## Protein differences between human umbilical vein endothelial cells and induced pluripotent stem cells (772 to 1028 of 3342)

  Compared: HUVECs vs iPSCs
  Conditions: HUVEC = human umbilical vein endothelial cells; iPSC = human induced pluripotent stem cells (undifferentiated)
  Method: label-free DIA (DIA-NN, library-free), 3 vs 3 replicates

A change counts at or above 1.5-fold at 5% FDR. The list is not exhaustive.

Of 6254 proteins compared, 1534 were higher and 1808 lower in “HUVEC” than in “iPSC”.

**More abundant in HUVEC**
  SUN2, SUN domain-containing protein 2 [Q9UH99]; 8.9×, 3/3 agree, q=0.0001
  FKBP7, Peptidyl-prolyl cis-trans isomerase FKBP7 [Q9Y680]; 8.9×, 3/3 agree, q=0.0002
  CAPG, Macrophage-capping protein [P40121]; 8.9×, 3/3 agree, q=0.0003
  PIEZO1, Piezo-type mechanosensitive ion channel component 1 [Q92508]; 8.9×, 3/3 agree, q=0.0006
  TACC1, Transforming acidic coiled-coil-containing protein 1 [O75410]; 8.8×, 3/3 agree, q=0.0003
  FILIP1, Filamin-A-interacting protein 1 [Q7Z7B0]; 8.7×, 2/2 agree, q=0.003
  GPATCH11, G patch domain-containing protein 11 [Q8N954]; 8.7×, 3/3 agree, q=0.008
  PCYT1A, Choline-phosphate cytidylyltransferase A [P49585]; 8.7×, 3/3 agree, q=8e-05
  ITGA4, Integrin alpha-4 [P13612]; 8.6×, 2/2 agree, q=0.008
  MRPL52, Large ribosomal subunit protein mL52 [Q86TS9]; 8.6×, 3/3 agree, q=0.002
  PRKCH, Protein kinase C eta type [P24723]; 8.5×, 3/3 agree, q=0.002
  FAM107B, Protein FAM107B [Q9H098]; 8.5×, 3/3 agree, q=0.0005
  HAGH, Hydroxyacylglutathione hydrolase, mitochondrial [Q16775]; 8.5×, 3/3 agree, q=0.0003
  FAM120A, Constitutive coactivator of PPAR-gamma-like protein 1 [Q9NZB2]; 8.5×, 3/3 agree, q=3e-05
  PPP3CC, Serine/threonine-protein phosphatase 2B catalytic subunit gamma isoform [P48454]; 8.5×, 3/3 agree, q=0.003
  ARPC3, Actin-related protein 2/3 complex subunit 3 [O15145]; 8.4×, 3/3 agree, q=0.0003
  HECW2, E3 ubiquitin-protein ligase HECW2 [Q9P2P5]; 8.4×, 3/3 agree, q=0.0007
  SH3BGRL3, SH3 domain-binding glutamic acid-rich-like protein 3 [Q9H299]; 8.4×, 3/3 agree, q=0.005
  CCDC93, Coiled-coil domain-containing protein 93 [Q567U6]; 8.4×, 3/3 agree, q=0.007
  MROH1, Maestro heat-like repeat-containing protein family member 1 [Q8NDA8]; 8.3×, 3/3 agree, q=0.001
  TMEM87B, Transmembrane protein 87B [Q96K49]; 8.2×, 3/3 agree, q=0.003
  TRIM21, E3 ubiquitin-protein ligase TRIM21 [P19474]; 8.2×, 3/3 agree, q=0.002
  ILK, Scaffold protein ILK [Q13418]; 8.1×, 3/3 agree, q=5e-05
  SIRT2, NAD-dependent protein deacetylase sirtuin-2 [Q8IXJ6]; 8.1×, 3/3 agree, q=0.0004
  MAPK3, Mitogen-activated protein kinase 3 [P27361]; 8×, 3/3 agree, q=0.0004
  FNDC3B, Fibronectin type III domain-containing protein 3B [Q53EP0]; 8×, 3/3 agree, q=8e-05
  PITRM1, Presequence protease, mitochondrial [Q5JRX3]; 7.9×, 3/3 agree, q=3e-05
  PALM2AKAP2, PALM2-AKAP2 fusion protein [Q9Y2D5]; 7.9×, 3/3 agree, q=0.0003
  CASP7, Caspase-7 [P55210]; 7.9×, 3/3 agree, q=0.003
  MMP2, 72 kDa type IV collagenase [P08253]; 7.9×, 3/3 agree, q=0.002
  SIPA1, Signal-induced proliferation-associated protein 1 [Q96FS4]; 7.8×, 3/3 agree, q=0.0003
  OXSM, 3-oxoacyl-[acyl-carrier-protein] synthase, mitochondrial [Q9NWU1]; 7.8×, 3/3 agree, q=0.0003
  TMEM263, Transmembrane protein 263 [Q8WUH6]; 7.8×, 3/3 agree, q=0.0005
  ITGA3, Integrin alpha-3 [P26006]; 7.8×, 3/3 agree, q=0.0004
  NAMPT, Nicotinamide phosphoribosyltransferase [P43490]; 7.8×, 3/3 agree, q=0.0003
  BCAR1, Breast cancer anti-estrogen resistance protein 1 [P56945]; 7.7×, 3/3 agree, q=0.0001
  SVIL, Supervillin [O95425]; 7.7×, 3/3 agree, q=5e-05
  SNX18, Sorting nexin-18 [Q96RF0]; 7.7×, 3/3 agree, q=0.002
  MYH9, Myosin-9 [P35579]; 7.7×, 3/3 agree, q=5e-05
  UAP1L1, UDP-N-acetylhexosamine pyrophosphorylase-like protein 1 [Q3KQV9]; 7.7×, 3/3 agree, q=0.002
  PPP1R18, Phostensin [Q6NYC8]; 7.6×, 3/3 agree, q=5e-05
  SNX9, Sorting nexin-9 [Q9Y5X1]; 7.6×, 3/3 agree, q=5e-05
  UVRAG, UV radiation resistance-associated gene protein [Q9P2Y5]; 7.6×, 3/3 agree, q=0.0007
  PSMB8, Proteasome subunit beta type-8 [P28062]; 7.6×, 3/3 agree, q=0.0007
  CPNE2, Copine-2 [Q96FN4]; 7.6×, 3/3 agree, q=7e-05
  MOB3A, MOB kinase activator 3A [Q96BX8]; 7.6×, 3/3 agree, q=0.0005
  HSPA12B, Heat shock 70 kDa protein 12B [Q96MM6]; 7.5×, 3/3 agree, q=0.0005
  BAD, Bcl2-associated agonist of cell death [Q92934]; 7.5×, 3/3 agree, q=0.01
  LXN, Latexin [Q9BS40]; 7.5×, 3/3 agree, q=0.02
  MAVS, Mitochondrial antiviral-signaling protein [Q7Z434]; 7.4×, 3/3 agree, q=6e-05
  LASP1, LIM and SH3 domain protein 1 [Q14847]; 7.4×, 3/3 agree, q=0.0004
  SPRYD7, SPRY domain-containing protein 7 [Q5W111]; 7.4×, 3/3 agree, q=0.004
  DPP9, Dipeptidyl peptidase 9 [Q86TI2]; 7.4×, 3/3 agree, q=0.0002
  FRMD4A, FERM domain-containing protein 4A [Q9P2Q2]; 7.4×, 3/3 agree, q=0.0003
  COMMD3, COMM domain-containing protein 3 [Q9UBI1]; 7.4×, 3/3 agree, q=0.01
  VAMP3, Vesicle-associated membrane protein 3 [Q15836]; 7.4×, 3/3 agree, q=6e-05
  MX2, Interferon-induced GTP-binding protein Mx2 [P20592]; 7.3×, 2/2 agree, q=0.008
  HOOK3, Protein Hook homolog 3 [Q86VS8]; 7.3×, 3/3 agree, q=0.0005
  SHANK3, SH3 and multiple ankyrin repeat domains protein 3 [Q9BYB0]; 7.3×, 3/3 agree, q=0.02
  CCDC22, Coiled-coil domain-containing protein 22 [O60826]; 7.3×, 3/3 agree, q=9e-05
  NAGK, N-acetyl-D-glucosamine kinase [Q9UJ70]; 7.3×, 3/3 agree, q=0.0007
  CASKIN2, Caskin-2 [Q8WXE0]; 7.3×, 3/3 agree, q=0.002
  PPFIBP1, Liprin-beta-1 [Q86W92]; 7.3×, 3/3 agree, q=9e-05
  LIG4, DNA ligase 4 [P49917]; 7.2×, 3/3 agree, q=0.01
  NADSYN1, Glutamine-dependent NAD(+) synthetase [Q6IA69]; 7.2×, 3/3 agree, q=0.003
  AKAP12, A-kinase anchor protein 12 [Q02952]; 7.2×, 3/3 agree, q=0.002
  ZDHHC5, Palmitoyltransferase ZDHHC5 [Q9C0B5]; 7.2×, 3/3 agree, q=0.0009
  CAPNS1, Calpain small subunit 1 [P04632]; 7.2×, 3/3 agree, q=0.0006
  RFTN1, Raftlin [Q14699]; 7.2×, 3/3 agree, q=0.0003
  ARHGAP27, Rho GTPase-activating protein 27 [Q6ZUM4]; 7.2×, 3/3 agree, q=0.005
  LRRFIP1, Leucine-rich repeat flightless-interacting protein 1 [Q32MZ4]; 7.1×, 3/3 agree, q=0.0002
  MLKL, Mixed lineage kinase domain-like protein [Q8NB16]; 7.1×, 3/3 agree, q=0.005
  ACSL1, Long-chain-fatty-acid--CoA ligase 1 [P33121]; 7.1×, 3/3 agree, q=0.0002
  TAPBP, Tapasin [O15533]; 7.1×, 3/3 agree, q=0.0003
  ANXA6, Annexin A6 [P08133]; 7.1×, 3/3 agree, q=0.0007
  COPG1, Coatomer subunit gamma-1 [Q9Y678]; 7.1×, 3/3 agree, q=6e-05
  RGL2, Ral guanine nucleotide dissociation stimulator-like 2 [O15211]; 7.1×, 3/3 agree, q=0.001
  S100A16, Protein S100-A16 [Q96FQ6]; 7.1×, 3/3 agree, q=0.002
  GIMAP8, GTPase IMAP family member 8 [Q8ND71]; 7.1×, 3/3 agree, q=0.0005
  CAT, Catalase [P04040]; 7×, 3/3 agree, q=0.0005
  C6orf132, Uncharacterized protein C6orf132 [Q5T0Z8]; 7×, 2/2 agree, q=0.02
  PRKAR1A, cAMP-dependent protein kinase type I-alpha regulatory subunit [P10644]; 7×, 3/3 agree, q=0.0002
  FLYWCH2, FLYWCH family member 2 [Q96CP2]; 7×, 2/2 agree, q=0.05
  EPHA2, Ephrin type-A receptor 2 [P29317]; 7×, 3/3 agree, q=0.0008
  EEA1, Early endosome antigen 1 [Q15075]; 7×, 3/3 agree, q=5e-05
  SIAE, Sialate O-acetylesterase [Q9HAT2]; 6.9×, 3/3 agree, q=0.002

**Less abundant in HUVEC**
  UTY/KDM6A, Histone demethylase UTY [O14607]; 6.5×, 3/3 agree, q=0.004
  ZNF326, DBIRD complex subunit ZNF326 [Q5BKZ1]; 6.5×, 3/3 agree, q=0.0008
  SMARCD2, SWI/SNF-related matrix-associated actin-dependent regulator of chromatin subfamily D member 2 [Q92925]; 6.5×, 3/3 agree, q=0.001
  SAT2, Thialysine N-epsilon-acetyltransferase [Q96F10]; 6.5×, 2/2 agree, q=0.003
  ACAD10, Acyl-CoA dehydrogenase family member 10 [Q6JQN1]; 6.4×, 3/3 agree, q=0.008
  TRIM33, E3 ubiquitin-protein ligase TRIM33 [Q9UPN9]; 6.4×, 3/3 agree, q=8e-05
  H3-7, Histone H3-7 [Q5TEC6]; 6.4×, 3/3 agree, q=0.0001
  ZMYM4, Zinc finger MYM-type protein 4 [Q5VZL5]; 6.4×, 3/3 agree, q=0.0006
  GCSH, Glycine cleavage system H protein, mitochondrial [P23434]; 6.4×, 3/3 agree, q=0.0006
  BAZ1B, Tyrosine-protein kinase BAZ1B [Q9UIG0]; 6.4×, 3/3 agree, q=0.0004
  MEN1, Menin [O00255]; 6.3×, 3/3 agree, q=0.005
  RAB25, Ras-related protein Rab-25 [P57735]; 6.3×, 2/2 agree, q=0.002
  PTBP2, Polypyrimidine tract-binding protein 2 [Q9UKA9]; 6.3×, 3/3 agree, q=0.0001
  STK35, Serine/threonine-protein kinase 35 [Q8TDR2]; 6.3×, 2/2 agree, q=0.002
  SLTM, SAFB-like transcription modulator [Q9NWH9]; 6.3×, 3/3 agree, q=0.0003
  BCAM, Basal cell adhesion molecule [P50895]; 6.3×, 3/3 agree, q=6e-05
  SUZ12, Polycomb protein SUZ12 [Q15022]; 6.3×, 2/2 agree, q=0.002
  SRBD1, S1 RNA-binding domain-containing protein 1 [Q8N5C6]; 6.2×, 3/3 agree, q=0.0005
  NCAPG, Condensin complex subunit 3 [Q9BPX3]; 6.2×, 2/2 agree, q=0.0006
  SURF6, Surfeit locus protein 6 [O75683]; 6.2×, 3/3 agree, q=0.001
  CLU, Clusterin [P10909]; 6.2×, 3/3 agree, q=0.008
  DDX10, Probable ATP-dependent RNA helicase DDX10 [Q13206]; 6.2×, 3/3 agree, q=0.0003
  MASTL, Serine/threonine-protein kinase greatwall [Q96GX5]; 6.1×, 2/2 agree, q=0.007
  TUT4, Terminal uridylyltransferase 4 [Q5TAX3]; 6.1×, 2/2 agree, q=0.005
  MSMO1, Methylsterol monooxygenase 1 [Q15800]; 6.1×, 3/3 agree, q=0.0002
  NDC1, Nucleoporin NDC1 [Q9BTX1]; 6.1×, 3/3 agree, q=0.001
  BRD2, Bromodomain-containing protein 2 [P25440]; 6.1×, 3/3 agree, q=0.01
  ESRRA, Steroid hormone receptor ERR1 [P11474]; 6.1×, 3/3 agree, q=0.002
  COP1, E3 ubiquitin-protein ligase COP1 [Q8NHY2]; 6.1×, 2/2 agree, q=0.03
  SELENBP1, Methanethiol oxidase [Q13228]; 6×, 3/3 agree, q=0.002
  NSD2, Histone-lysine N-methyltransferase NSD2 [O96028]; 6×, 3/3 agree, q=0.003
  EXOSC5, Exosome complex component RRP46 [Q9NQT4]; 6×, 3/3 agree, q=0.0002
  PRIM1, DNA primase small subunit [P49642]; 6×, 3/3 agree, q=0.0002
  VRK1, Serine/threonine-protein kinase VRK1 [Q99986]; 6×, 3/3 agree, q=0.0004
  SMARCC2/SMARCC1, SWI/SNF complex subunit SMARCC2 [Q8TAQ2]; 6×, 3/3 agree, q=0.0001
  SMARCA5, SWI/SNF-related matrix-associated actin-dependent regulator of chromatin subfamily A member 5 [O60264]; 6×, 3/3 agree, q=0.0003
  SHMT1, Serine hydroxymethyltransferase, cytosolic [P34896]; 6×, 3/3 agree, q=0.01
  PMS1, PMS1 protein homolog 1 [P54277]; 6×, 3/3 agree, q=0.002
  SMARCA1, SWI/SNF-related matrix-associated actin-dependent regulator of chromatin subfamily A member 1 [P28370]; 5.9×, 3/3 agree, q=0.0008
  EHMT1, Histone-lysine N-methyltransferase EHMT1 [Q9H9B1]; 5.9×, 3/3 agree, q=0.0008
  MRS2, Magnesium transporter MRS2 homolog, mitochondrial [Q9HD23]; 5.9×, 2/2 agree, q=0.001
  KNOP1, Lysine-rich nucleolar protein 1 [Q1ED39]; 5.9×, 3/3 agree, q=0.004
  SMARCA2/SMARCA4, SWI/SNF-related matrix-associated actin-dependent regulator of chromatin subfamily A member 2 [P51531]; 5.9×, 3/3 agree, q=0.0001
  GTF2I, General transcription factor II-I [P78347]; 5.9×, 3/3 agree, q=0.0001
  THOC2, THO complex subunit 2 [Q8NI27]; 5.9×, 3/3 agree, q=0.0002
  CGNL1, Cingulin-like protein 1 [Q0VF96]; 5.9×, 3/3 agree, q=0.0003
  RFC4, Replication factor C subunit 4 [P35249]; 5.9×, 3/3 agree, q=0.0003
  CHAMP1, Chromosome alignment-maintaining phosphoprotein 1 [Q96JM3]; 5.8×, 3/3 agree, q=0.0005
  YY1/ZFP42, Transcriptional repressor protein YY1 [P25490]; 5.8×, 3/3 agree, q=0.003
  RAD21, Double-strand-break repair protein rad21 homolog [O60216]; 5.8×, 3/3 agree, q=0.0003
  PAPOLG, Poly(A) polymerase gamma [Q9BWT3]; 5.8×, 3/3 agree, q=0.003
  MORC2, ATPase MORC2 [Q9Y6X9]; 5.8×, 3/3 agree, q=0.0008
  DHX33, ATP-dependent RNA helicase DHX33 [Q9H6R0]; 5.8×, 3/3 agree, q=0.0005
  MSH2, DNA mismatch repair protein Msh2 [P43246]; 5.8×, 3/3 agree, q=0.0001
  NIPBL, Nipped-B-like protein [Q6KC79]; 5.8×, 3/3 agree, q=0.0006
  RFC2, Replication factor C subunit 2 [P35250]; 5.7×, 3/3 agree, q=0.0006
  RSF1, Remodeling and spacing factor 1 [Q96T23]; 5.7×, 3/3 agree, q=0.002
  USP36, Ubiquitin carboxyl-terminal hydrolase 36 [Q9P275]; 5.7×, 2/2 agree, q=0.003
  DDX49, Probable ATP-dependent RNA helicase DDX49 [Q9Y6V7]; 5.7×, 3/3 agree, q=0.0003
  SECISBP2, Selenocysteine insertion sequence-binding protein 2 [Q96T21]; 5.7×, 2/2 agree, q=0.007
  CWC22, Pre-mRNA-splicing factor CWC22 homolog [Q9HCG8]; 5.6×, 3/3 agree, q=0.0001
  NECTIN1, Nectin-1 [Q15223]; 5.6×, 2/2 agree, q=0.03
  ANLN, Anillin [Q9NQW6]; 5.6×, 2/2 agree, q=0.003
  PARD3, Partitioning defective 3 homolog [Q8TEW0]; 5.6×, 2/2 agree, q=0.0008
  EARS2, Nondiscriminating glutamyl-tRNA synthetase EARS2, mitochondrial [Q5JPH6]; 5.6×, 3/3 agree, q=0.0009
  YTHDC1, YTH domain-containing protein 1 [Q96MU7]; 5.6×, 3/3 agree, q=0.0005
  EP400, E1A-binding protein p400 [Q96L91]; 5.5×, 3/3 agree, q=0.0006
  RHBDD3, Rhomboid domain-containing protein 3 [Q9Y3P4]; 5.5×, 2/2 agree, q=0.01
  CTSC, Dipeptidyl peptidase 1 [P53634]; 5.5×, 3/3 agree, q=0.0004
  PPM1B, Protein phosphatase 1B [O75688]; 5.5×, 3/3 agree, q=0.001
  DDX50, ATP-dependent RNA helicase DDX50 [Q9BQ39]; 5.4×, 3/3 agree, q=0.0003
  PPAN, Suppressor of SWI4 1 homolog [Q9NQ55]; 5.4×, 3/3 agree, q=0.0009
  RRP15, RRP15-like protein [Q9Y3B9]; 5.4×, 3/3 agree, q=0.001
  OSBPL1A, Oxysterol-binding protein-related protein 1 [Q9BXW6]; 5.4×, 3/3 agree, q=0.01
  SDK2, Protein sidekick-2 [Q58EX2]; 5.4×, 2/2 agree, q=0.02
  RFC1, Replication factor C subunit 1 [P35251]; 5.4×, 3/3 agree, q=0.001
  RBM24/RBM38, RNA-binding protein 24 [Q9BX46]; 5.4×, 2/2 agree, q=0.002
  MORF4L1, Mortality factor 4-like protein 1 [Q9UBU8]; 5.4×, 3/3 agree, q=0.001
  IGF2BP1, Insulin-like growth factor 2 mRNA-binding protein 1 [Q9NZI8]; 5.4×, 3/3 agree, q=4e-05
  PPAT, Amidophosphoribosyltransferase [Q06203]; 5.4×, 3/3 agree, q=0.0007
  ENAH, Protein enabled homolog [Q8N8S7]; 5.3×, 3/3 agree, q=0.0002
  GTF3C1, General transcription factor 3C polypeptide 1 [Q12789]; 5.3×, 3/3 agree, q=0.0003
  UTP18, U3 small nucleolar RNA-associated protein 18 homolog [Q9Y5J1]; 5.3×, 3/3 agree, q=0.0006
  GTF3C3, General transcription factor 3C polypeptide 3 [Q9Y5Q9]; 5.3×, 3/3 agree, q=0.0005
  TOP1, DNA topoisomerase 1 [P11387]; 5.3×, 3/3 agree, q=0.002
  CDKAL1, Threonylcarbamoyladenosine tRNA methylthiotransferase [Q5VV42]; 5.3×, 3/3 agree, q=0.005

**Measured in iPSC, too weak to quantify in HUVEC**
  USF1/USF2, Upstream stimulatory factor 1 [P22415]; 3/3 replicates
  DPYSL5, Dihydropyrimidinase-related protein 5 [Q9BPU6]; 3/3 replicates
  IFRD1, Interferon-related developmental regulator 1 [O00458]; 3/3 replicates
  CAP2, Adenylyl cyclase-associated protein 2 [P40123]; 3/3 replicates
  TONSL, Tonsoku-like protein [Q96HA7]; 3/3 replicates
  PCGF1, Polycomb group RING finger protein 1 [Q9BSM1]; 3/3 replicates
  USP32, Ubiquitin carboxyl-terminal hydrolase 32 [Q8NFA0]; 3/3 replicates
  SARDH, Sarcosine dehydrogenase, mitochondrial [Q9UL12]; 3/3 replicates
  SUPT20H, Transcription factor SPT20 homolog [Q8NEM7]; 3/3 replicates
  TGIF1, Homeobox protein TGIF1 [Q15583]; 3/3 replicates
  MGMT, Methylated-DNA--protein-cysteine methyltransferase [P16455]; 3/3 replicates
  ZNF644, Zinc finger protein 644 [Q9H582]; 3/3 replicates
  TPD52, Tumor protein D52 [P55327]; 3/3 replicates
  CAMSAP3, Calmodulin-regulated spectrin-associated protein 3 [Q9P1Y5]; 3/3 replicates
  FERMT1, Fermitin family homolog 1 [Q9BQL6]; 3/3 replicates
  SLC7A11, Cystine/glutamate transporter [Q9UPY5]; 3/3 replicates
  RFX3, Transcription factor RFX3 [P48380]; 3/3 replicates
  BARD1, BRCA1-associated RING domain protein 1 [Q99728]; 3/3 replicates
  ARHGAP19, Rho GTPase-activating protein 19 [Q14CB8]; 3/3 replicates
  POLI, DNA polymerase iota [Q9UNA4]; 3/3 replicates
  OLFML3, Olfactomedin-like protein 3 [Q9NRN5]; 3/3 replicates
  PCGF6, Polycomb group RING finger protein 6 [Q9BYE7]; 3/3 replicates
  TAF1C, TATA box-binding protein-associated factor RNA polymerase I subunit C [Q15572]; 3/3 replicates
  COBL, Protein cordon-bleu [O75128]; 3/3 replicates
  HERC5, E3 ISG15--protein ligase HERC5 [Q9UII4]; 3/3 replicates
  DEPDC1B, DEP domain-containing protein 1B [Q8WUY9]; 3/3 replicates
  WEE1, Wee1-like protein kinase [P30291]; 3/3 replicates
  PIMREG, Protein PIMREG [Q9BSJ6]; 3/3 replicates
  DCLK1, Serine/threonine-protein kinase DCLK1 [O15075]; 3/3 replicates
  UST, Uronyl 2-sulfotransferase [Q9Y2C2]; 3/3 replicates
  PTPRD/PTPRS, Receptor-type tyrosine-protein phosphatase delta [P23468]; 3/3 replicates
  ZSCAN10, Zinc finger and SCAN domain-containing protein 10 [Q96SZ4]; 3/3 replicates
  GGT1/GGT2P, Glutathione hydrolase 1 proenzyme [P19440]; 3/3 replicates
  GPC2, Glypican-2 [Q8N158]; 3/3 replicates
  CHST6, Carbohydrate sulfotransferase 6 [Q9GZX3]; 3/3 replicates
  SHISA2, Protein shisa-2 homolog [Q6UWI4]; 3/3 replicates
  VLDLR, Very low-density lipoprotein receptor [P98155]; 3/3 replicates
  FZD7, Frizzled-7 [O75084]; 3/3 replicates
  OMA1, Metalloendopeptidase OMA1, mitochondrial [Q96E52]; 3/3 replicates
  MYSM1, Deubiquitinase MYSM1 [Q5VVJ2]; 3/3 replicates
  CDC25C, M-phase inducer phosphatase 3 [P30307]; 3/3 replicates
  PDRG1, p53 and DNA damage-regulated protein 1 [Q9NUG6]; 3/3 replicates
  STEAP2, Metalloreductase STEAP2 [Q8NFT2]; 3/3 replicates
  P3H2, Prolyl 3-hydroxylase 2 [Q8IVL5]; 3/3 replicates
  TJP3, Tight junction protein ZO-3 [O95049]; 3/3 replicates
  LARP6, La-related protein 6 [Q9BRS8]; 3/3 replicates
  RREB1, Ras-responsive element-binding protein 1 [Q92766]; 3/3 replicates
  EPS8L1, Epidermal growth factor receptor kinase substrate 8-like protein 1 [Q8TE68]; 3/3 replicates
  JPH1, Junctophilin-1 [Q9HDC5]; 3/3 replicates
  FAM221A, Protein FAM221A [A4D161]; 3/3 replicates
  ECHDC3, Enoyl-CoA hydratase domain-containing protein 3, mitochondrial [Q96DC8]; 3/3 replicates
  WDR76, WD repeat-containing protein 76 [Q9H967]; 3/3 replicates
  GPC3, Glypican-3 [P51654]; 3/3 replicates
  ZBTB43, Zinc finger and BTB domain-containing protein 43 [O43298]; 3/3 replicates
  CYP26A1, Cytochrome P450 26A1 [O43174]; 3/3 replicates
  RPS6KB2, Ribosomal protein S6 kinase beta-2 [Q9UBS0]; 3/3 replicates
  HS6ST1, Heparan-sulfate 6-O-sulfotransferase 1 [O60243]; 3/3 replicates
  CA14, Carbonic anhydrase 14 [Q9ULX7]; 3/3 replicates
  CSPG4, Chondroitin sulfate proteoglycan 4 [Q6UVK1]; 3/3 replicates
  GALNT3, Polypeptide N-acetylgalactosaminyltransferase 3 [Q14435]; 3/3 replicates
  PIP4P2, Type 2 phosphatidylinositol 4,5-bisphosphate 4-phosphatase [Q8N4L2]; 3/3 replicates
  KCNN2, Small conductance calcium-activated potassium channel protein 2 [Q9H2S1]; 3/3 replicates
  OBSL1, Obscurin-like protein 1 [O75147]; 3/3 replicates
  ENPP5, Ectonucleotide pyrophosphatase/phosphodiesterase family member 5 [Q9UJA9]; 3/3 replicates
  RHPN2, Rhophilin-2 [Q8IUC4]; 3/3 replicates
  GABRA3, Gamma-aminobutyric acid receptor subunit alpha-3 [P34903]; 3/3 replicates
  INO80E, INO80 complex subunit E [Q8NBZ0]; 3/3 replicates
  SLC38A1, Sodium-coupled neutral amino acid symporter 1 [Q9H2H9]; 3/3 replicates
  TNC, Tenascin [P24821]; 3/3 replicates
  RAB19, Ras-related protein Rab-19 [A4D1S5]; 3/3 replicates
  GCHFR, GTP cyclohydrolase 1 feedback regulatory protein [P30047]; 3/3 replicates
  ZNF646, Zinc finger protein 646 [O15015]; 3/3 replicates
  H1-6, Histone H1t [P22492]; 3/3 replicates
  ZNF268, Zinc finger protein 268 [Q14587]; 3/3 replicates
  KDM6A, Lysine-specific demethylase 6A [O15550]; 3/3 replicates
  GABRB3, Gamma-aminobutyric acid receptor subunit beta-3 [P28472]; 3/3 replicates
  GSTM2, Glutathione S-transferase Mu 2 [P28161]; 3/3 replicates
  PRUNE1, Exopolyphosphatase PRUNE1 [Q86TP1]; 3/3 replicates
  STK33, Serine/threonine-protein kinase 33 [Q9BYT3]; 3/3 replicates
  TAF9B, Transcription initiation factor TFIID subunit 9B [Q9HBM6]; 3/3 replicates
  ST14, Suppressor of tumorigenicity 14 protein [Q9Y5Y6]; 3/3 replicates
  SEC61A2, Protein transport protein Sec61 subunit alpha isoform 2 [Q9H9S3]; 3/3 replicates
  CALB1, Calbindin [P05937]; 3/3 replicates
  BIRC5, Baculoviral IAP repeat-containing protein 5 [O15392]; 3/3 replicates
  SKP2, S-phase kinase-associated protein 2 [Q13309]; 3/3 replicates